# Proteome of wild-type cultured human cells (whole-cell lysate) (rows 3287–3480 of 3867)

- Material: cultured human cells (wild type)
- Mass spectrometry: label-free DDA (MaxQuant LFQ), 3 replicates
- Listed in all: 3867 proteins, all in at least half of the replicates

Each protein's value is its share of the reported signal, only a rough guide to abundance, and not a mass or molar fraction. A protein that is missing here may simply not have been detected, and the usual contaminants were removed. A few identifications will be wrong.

- RAI1 (Retinoic acid-induced protein 1) [Q7Z5J4] [19 ppm]
- TPX2 (Targeting protein for Xklp2) [Q9ULW0] [19 ppm]
- PPP2R1B (Serine/threonine-protein phosphatase 2A 65 kDa regulatory subunit A beta isoform) [P30154] [19 ppm]
- JTB (Protein JTB) [O76095] [19 ppm]
- DAG1 (Dystroglycan 1) [Q14118] [19 ppm]
- ATAD2B (ATPase family AAA domain-containing protein 2B) [Q9ULI0] [19 ppm]
- TFB2M (Dimethyladenosine transferase 2, mitochondrial) [Q9H5Q4] [19 ppm]
- CANT1 (Soluble calcium-activated nucleotidase 1) [Q8WVQ1] [19 ppm]
- TRABD (TraB domain-containing protein) [Q9H4I3] [19 ppm, detected in 2 of 3]
- NFXL1 (NF-X1-type zinc finger protein NFXL1) [Q6ZNB6] [19 ppm]
- TRMT11 (tRNA (guanine(10)-N(2))-methyltransferase TRMT11) [Q7Z4G4] [19 ppm]
- RUSF1 (RUS family member 1) [Q96GQ5] [18 ppm, detected in 2 of 3]
- NEDD4L (E3 ubiquitin-protein ligase NEDD4-like) [Q96PU5] [18 ppm]
- TERF2 (Telomeric repeat-binding factor 2) [Q15554] [18 ppm]
- BPTF (Nucleosome-remodeling factor subunit BPTF) [Q12830] [18 ppm]
- GPR89A/GPR89B (Golgi pH regulator A) [B7ZAQ6] [18 ppm, detected in 2 of 3]
- RAB2B (Ras-related protein Rab-2B) [Q8WUD1] [18 ppm]
- SPINT1 (Kunitz-type protease inhibitor 1) [O43278] [18 ppm]
- IMPA1 (Inositol monophosphatase 1) [P29218] [18 ppm, detected in 2 of 3]
- UBA5 (Ubiquitin-like modifier-activating enzyme 5) [Q9GZZ9] [18 ppm, detected in 2 of 3]
- TWNK (Twinkle mtDNA helicase) [Q96RR1] [18 ppm]
- CASP3 (Caspase-3) [P42574] [18 ppm]
- DHX36 (ATP-dependent DNA/RNA helicase DHX36) [Q9H2U1] [18 ppm]
- LAMB2 (Laminin subunit beta-2) [P55268] [18 ppm]
- PODXL (Podocalyxin) [O00592] [18 ppm, detected in 2 of 3]
- MLST8 (Target of rapamycin complex subunit LST8) [Q9BVC4] [18 ppm, detected in 2 of 3]
- YRDC (Threonylcarbamoyl-AMP synthase) [Q86U90] [18 ppm, detected in 2 of 3]
- MPP2 (MAGUK p55 subfamily member 2) [Q14168] [18 ppm]
- RBM4B (RNA-binding protein 4B) [Q9BQ04] [18 ppm, detected in 2 of 3]
- TRIOBP (TRIO and F-actin-binding protein) [Q9H2D6] [18 ppm]
- WDR4 (tRNA (guanine-N(7)-)-methyltransferase non-catalytic subunit WDR4) [P57081] [18 ppm]
- POFUT2 (GDP-fucose protein O-fucosyltransferase 2) [Q9Y2G5] [18 ppm]
- VRK3 (Serine/threonine-protein kinase VRK3) [Q8IV63] [18 ppm]
- TIA1 (Cytotoxic granule associated RNA binding protein TIA1) [P31483] [18 ppm, detected in 2 of 3]
- EPS15 (Epidermal growth factor receptor substrate 15) [P42566] [18 ppm]
- NIBAN1 (Protein Niban 1) [Q9BZQ8] [18 ppm]
- NEURL4 (Neuralized-like protein 4) [Q96JN8] [18 ppm]
- ALDH1A2 (Retinal dehydrogenase 2) [O94788] [18 ppm]
- POLG2 (DNA polymerase subunit gamma-2) [Q9UHN1] [18 ppm]
- MPV17L2 (Mpv17-like protein 2) [Q567V2] [18 ppm]
- C2CD5 (C2 domain-containing protein 5) [Q86YS7] [18 ppm]
- TOR3A (Torsin-3A) [Q9H497] [18 ppm, detected in 2 of 3]
- ENDOG (Endonuclease G, mitochondrial) [Q14249] [18 ppm]
- PCCB (Propionyl-CoA carboxylase beta chain, mitochondrial) [P05166] [18 ppm]
- POLR2I (DNA-directed RNA polymerase II subunit RPB9) [P36954] [18 ppm, detected in 2 of 3]
- FAF1 (FAS-associated factor 1) [Q9UNN5] [18 ppm]
- BZW2 (eIF5-mimic protein 1) [Q9Y6E2] [18 ppm]
- SNCA (Alpha-synuclein) [P37840] [18 ppm]
- LGALS3 (Galectin-3) [P17931] [18 ppm]
- EXOC3 (Exocyst complex component 3) [O60645] [18 ppm, detected in 2 of 3]
- TWF2 (Twinfilin-2) [Q6IBS0] [18 ppm]
- TMUB2 (Transmembrane and ubiquitin-like domain-containing protein 2) [Q71RG4] [18 ppm, detected in 2 of 3]
- HDHD2 (Haloacid dehalogenase-like hydrolase domain-containing protein 2) [Q9H0R4] [18 ppm]
- MTRF1L (Peptide chain release factor 1-like, mitochondrial) [Q9UGC7] [18 ppm, detected in 2 of 3]
- RBPJ (Recombining binding protein suppressor of hairless) [Q06330] [18 ppm]
- CDC34 (Ubiquitin-conjugating enzyme E2 R1) [P49427] [18 ppm, detected in 2 of 3]
- ACP6 (Lysophosphatidic acid phosphatase type 6) [Q9NPH0] [18 ppm]
- GALE (UDP-glucose 4-epimerase) [Q14376] [18 ppm, detected in 2 of 3]
- UTP25 (U3 small nucleolar RNA-associated protein 25 homolog) [Q68CQ4] [17 ppm]
- CAP2 (Adenylyl cyclase-associated protein 2) [P40123] [17 ppm, detected in 2 of 3]
- EPB41L5 (Band 4.1-like protein 5) [Q9HCM4] [17 ppm]
- PRPF38B (Pre-mRNA-splicing factor 38B) [Q5VTL8] [17 ppm]
- HSD17B11 (Estradiol 17-beta-dehydrogenase 11) [Q8NBQ5] [17 ppm, detected in 2 of 3]
- ROCK2 (Rho-associated protein kinase 2) [O75116] [17 ppm]
- TNFRSF10B (Tumor necrosis factor receptor superfamily member 10B) [O14763] [17 ppm]
- ANK3 (Ankyrin-3) [Q12955] [17 ppm]
- OGFR (Opioid growth factor receptor) [Q9NZT2] [17 ppm]
- SELENOK (Selenoprotein K) [Q9Y6D0] [17 ppm, detected in 2 of 3]
- TRMT61A (tRNA (adenine(58)-N(1))-methyltransferase catalytic subunit TRMT61A) [Q96FX7] [17 ppm, detected in 2 of 3]
- ITPRID2 (Protein ITPRID2) [P28290] [17 ppm]
- TUBGCP2 (Gamma-tubulin complex component 2) [Q9BSJ2] [17 ppm]
- SCLY (Selenocysteine lyase) [Q96I15] [17 ppm]
- WASL (Actin nucleation-promoting factor WASL) [O00401] [17 ppm, detected in 2 of 3]
- RABGGTA (Geranylgeranyl transferase type-2 subunit alpha) [Q92696] [17 ppm]
- NELFE (Negative elongation factor E) [P18615] [17 ppm]
- B4GAT1 (Beta-1,4-glucuronyltransferase 1) [O43505] [17 ppm]
- HMGN5 (High mobility group nucleosome-binding domain-containing protein 5) [P82970] [17 ppm, detected in 2 of 3]
- CPT1A (Carnitine O-palmitoyltransferase 1, liver isoform) [P50416] [17 ppm]
- DNMT3A (DNA (cytosine-5)-methyltransferase 3A) [Q9Y6K1] [17 ppm, detected in 2 of 3]
- GAMT (Guanidinoacetate N-methyltransferase) [Q14353] [17 ppm]
- TTC9C (Tetratricopeptide repeat protein 9C) [Q8N5M4] [17 ppm, detected in 2 of 3]
- MSI1 (RNA-binding protein Musashi homolog 1) [O43347] [17 ppm, detected in 2 of 3]
- FANCD2 (Fanconi anemia group D2 protein) [Q9BXW9] [17 ppm]
- SLC39A10 (Zinc transporter ZIP10) [Q9ULF5] [17 ppm, detected in 2 of 3]
- ERBB2 (Receptor tyrosine-protein kinase erbB-2) [P04626] [17 ppm]
- PDXP (Chronophin) [Q96GD0] [17 ppm]
- CNPY4 (Protein canopy homolog 4) [Q8N129] [17 ppm, detected in 2 of 3]
- DNAJC2 (DnaJ homolog subfamily C member 2) [Q99543] [17 ppm]
- OPA3 (Optic atrophy 3 protein) [Q9H6K4] [17 ppm]
- JUN (Transcription factor Jun) [P05412] [17 ppm, detected in 2 of 3]
- PACSIN3 (Protein kinase C and casein kinase substrate in neurons protein 3) [Q9UKS6] [17 ppm]
- ACAD11 (Acyl-CoA dehydrogenase family member 11) [Q709F0] [17 ppm]
- CNOT3 (CCR4-NOT transcription complex subunit 3) [O75175] [17 ppm]
- TIMELESS (Protein timeless homolog) [Q9UNS1] [17 ppm]
- STARD3 (StAR-related lipid transfer protein 3) [Q14849] [17 ppm]
- RANBP3 (Ran-binding protein 3) [Q9H6Z4] [17 ppm]
- RBM15B (Putative RNA-binding protein 15B) [Q8NDT2] [17 ppm, detected in 2 of 3]
- PDZD8 (PDZ domain-containing protein 8) [Q8NEN9] [17 ppm]
- BRCC3 (Lys-63-specific deubiquitinase BRCC36) [P46736] [17 ppm]
- KIF4A (Chromosome-associated kinesin KIF4A) [O95239] [17 ppm]
- NUDT2 (Bis(5'-nucleosyl)-tetraphosphatase [asymmetrical]) [P50583] [17 ppm]
- TASOR (Protein TASOR) [Q9UK61] [17 ppm]
- GEMIN7 (Gem-associated protein 7) [Q9H840] [17 ppm]
- ATRN (Attractin) [O75882] [17 ppm]
- PDP2 ([Pyruvate dehydrogenase [acetyl-transferring]]-phosphatase 2, mitochondrial) [Q9P2J9] [17 ppm]
- HSCB (Iron-sulfur cluster co-chaperone protein HscB) [Q8IWL3] [16 ppm]
- MEN1 (Menin) [O00255] [16 ppm, detected in 2 of 3]
- ARRB2 (Beta-arrestin-2) [P32121] [16 ppm]
- POMGNT2 (Protein O-linked-mannose beta-1,4-N-acetylglucosaminyltransferase 2) [Q8NAT1] [16 ppm]
- EFR3A (Protein EFR3 homolog A) [Q14156] [16 ppm]
- NCEH1 (Neutral cholesterol ester hydrolase 1) [Q6PIU2] [16 ppm]
- CEP170 (Centrosomal protein of 170 kDa) [Q5SW79] [16 ppm]
- PEX5 (Peroxisomal targeting signal 1 receptor) [P50542] [16 ppm]
- ULBP3 (UL16-binding protein 3) [Q9BZM4] [16 ppm]
- EPHB4 (Ephrin type-B receptor 4) [P54760] [16 ppm]
- EXOC1 (Exocyst complex component 1) [Q9NV70] [16 ppm]
- SHTN1 (Shootin-1) [A0MZ66] [16 ppm]
- PRKAR2B (cAMP-dependent protein kinase type II-beta regulatory subunit) [P31323] [16 ppm]
- RAP1A (Ras-related protein Rap-1A) [P62834] [16 ppm, detected in 2 of 3]
- HSD17B8 ((3R)-3-hydroxyacyl-CoA dehydrogenase) [Q92506] [16 ppm, detected in 2 of 3]
- ZDHHC18 (Palmitoyltransferase ZDHHC18) [Q9NUE0] [16 ppm]
- MICALL1 (MICAL-like protein 1) [Q8N3F8] [16 ppm]
- NEK9 (Serine/threonine-protein kinase Nek9) [Q8TD19] [16 ppm, detected in 2 of 3]
- BIRC6 (Dual E2 ubiquitin-conjugating enzyme/E3 ubiquitin-protein ligase BIRC6) [Q9NR09] [16 ppm]
- FIBP (Acidic fibroblast growth factor intracellular-binding protein) [O43427] [16 ppm, detected in 2 of 3]
- NAGA (Alpha-N-acetylgalactosaminidase) [P17050] [16 ppm, detected in 2 of 3]
- SCFD2 (Sec1 family domain-containing protein 2) [Q8WU76] [16 ppm]
- DGKE (Diacylglycerol kinase epsilon) [P52429] [16 ppm]
- VPS33B (Vacuolar protein sorting-associated protein 33B) [Q9H267] [16 ppm]
- MOXD1 (DBH-like monooxygenase protein 1) [Q6UVY6] [16 ppm]
- CBR4 (3-oxoacyl-[acyl-carrier-protein] reductase) [Q8N4T8] [16 ppm]
- CDC42BPA (Serine/threonine-protein kinase MRCK alpha) [Q5VT25] [16 ppm, detected in 2 of 3]
- C19orf47 (Uncharacterized protein C19orf47) [Q8N9M1] [16 ppm]
- ARID1A (AT-rich interactive domain-containing protein 1A) [O14497] [16 ppm]
- PET100 (Protein PET100 homolog, mitochondrial) [P0DJ07] [16 ppm]
- LRRC8C (Volume-regulated anion channel subunit LRRC8C) [Q8TDW0] [16 ppm]
- RUFY1 (RUN and FYVE domain-containing protein 1) [Q96T51] [16 ppm]
- HYCC1 (Hyccin) [Q9BYI3] [16 ppm]
- BABAM1 (BRISC and BRCA1-A complex member 1) [Q9NWV8] [16 ppm, detected in 2 of 3]
- RTN1 (Reticulon-1) [Q16799] [16 ppm]
- QDPR (Dihydropteridine reductase) [P09417] [16 ppm]
- POGLUT1 (Protein O-glucosyltransferase 1) [Q8NBL1] [16 ppm]
- DDT/DDTL (D-dopachrome decarboxylase) [P30046] [16 ppm]
- ABCC4 (ATP-binding cassette sub-family C member 4) [O15439] [16 ppm]
- DHX29 (ATP-dependent RNA helicase DHX29) [Q7Z478] [15 ppm]
- AMOT (Angiomotin) [Q4VCS5] [15 ppm]
- PTPMT1 (Phosphatidylglycerophosphatase and protein-tyrosine phosphatase 1) [Q8WUK0] [15 ppm, detected in 2 of 3]
- PSME3IP1 (PSME3-interacting protein) [Q9GZU8] [15 ppm, detected in 2 of 3]
- PDE3B (cGMP-inhibited 3',5'-cyclic phosphodiesterase 3B) [Q13370] [15 ppm]
- FBN2 (Fibrillin-2) [P35556] [15 ppm]
- C15orf40 (UPF0235 protein C15orf40) [Q8WUR7] [15 ppm, detected in 2 of 3]
- CWF19L1 (CWF19-like protein 1) [Q69YN2] [15 ppm]
- LIMS1 (LIM and senescent cell antigen-like-containing domain protein 1) [P48059] [15 ppm]
- DIDO1 (Death-inducer obliterator 1) [Q9BTC0] [15 ppm]
- AIDA (Axin interactor, dorsalization-associated protein) [Q96BJ3] [15 ppm, detected in 2 of 3]
- PFDN5 (Prefoldin subunit 5) [Q99471] [15 ppm]
- ILK (Scaffold protein ILK) [Q13418] [15 ppm]
- CDK12 (Cyclin-dependent kinase 12) [Q9NYV4] [15 ppm, detected in 2 of 3]
- MPP1 (55 kDa erythrocyte membrane protein) [Q00013] [15 ppm]
- ADK (Adenosine kinase) [P55263] [15 ppm]
- PPP3CA (Protein phosphatase 3 catalytic subunit alpha) [Q08209] [15 ppm]
- MMTAG2 (Multiple myeloma tumor-associated protein 2) [Q9BU76] [15 ppm]
- SPARC (SPARC) [P09486] [15 ppm]
- PRMT3 (Protein arginine N-methyltransferase 3) [O60678] [15 ppm, detected in 2 of 3]
- VANGL1 (Vang-like protein 1) [Q8TAA9] [15 ppm]
- BLOC1S1 (Biogenesis of lysosome-related organelles complex 1 subunit 1) [P78537] [15 ppm]
- INPP5K (Inositol polyphosphate 5-phosphatase K) [Q9BT40] [15 ppm]
- PPP4R1 (Serine/threonine-protein phosphatase 4 regulatory subunit 1) [Q8TF05] [15 ppm, detected in 2 of 3]
- PAK4 (Serine/threonine-protein kinase PAK 4) [O96013] [15 ppm, detected in 2 of 3]
- STK4 (Serine/threonine-protein kinase 4) [Q13043] [15 ppm]
- ARHGAP17 (Rho GTPase-activating protein 17) [Q68EM7] [15 ppm]
- DHX38 (Pre-mRNA-splicing factor ATP-dependent RNA helicase PRP16) [Q92620] [15 ppm]
- CPNE2 (Copine-2) [Q96FN4] [15 ppm, detected in 2 of 3]
- RIOK2 (Serine/threonine-protein kinase RIO2) [Q9BVS4] [15 ppm]
- EXOC2 (Exocyst complex component 2) [Q96KP1] [15 ppm]
- POLR2D (DNA-directed RNA polymerase II subunit RPB4) [O15514] [15 ppm, detected in 2 of 3]
- THNSL1 (Threonine synthase-like 1) [Q8IYQ7] [15 ppm]
- DRAP1 (Dr1-associated corepressor) [Q14919] [15 ppm]
- NSD2 (Histone-lysine N-methyltransferase NSD2) [O96028] [15 ppm, detected in 2 of 3]
- FAM241A (Uncharacterized protein FAM241A) [Q8N8J7] [15 ppm, detected in 2 of 3]
- C2CD2 (C2 domain-containing protein 2) [Q9Y426] [15 ppm, detected in 2 of 3]
- APOL2 (Apolipoprotein L2) [Q9BQE5] [15 ppm, detected in 2 of 3]
- PRKD2 (Serine/threonine-protein kinase D2) [Q9BZL6] [15 ppm]
- TRIM32 (E3 ubiquitin-protein ligase TRIM32) [Q13049] [14 ppm, detected in 2 of 3]
- LIG1 (DNA ligase 1) [P18858] [14 ppm]
- ARHGAP35 (Rho GTPase-activating protein 35) [Q9NRY4] [14 ppm, detected in 2 of 3]
- ORC2 (Origin recognition complex subunit 2) [Q13416] [14 ppm]
- ARK2N (Protein ARK2N) [Q96B23] [14 ppm]
- NECAP2 (Adaptin ear-binding coat-associated protein 2) [Q9NVZ3] [14 ppm]
- COPS5 (COP9 signalosome complex subunit 5) [Q92905] [14 ppm]
- PIP4K2C (Phosphatidylinositol 5-phosphate 4-kinase type-2 gamma) [Q8TBX8] [14 ppm]
- TMUB1 (Transmembrane and ubiquitin-like domain-containing protein 1) [Q9BVT8] [14 ppm, detected in 2 of 3]
- ZC3H4 (Zinc finger CCCH domain-containing protein 4) [Q9UPT8] [14 ppm]
- TENM3 (Teneurin-3) [Q9P273] [14 ppm]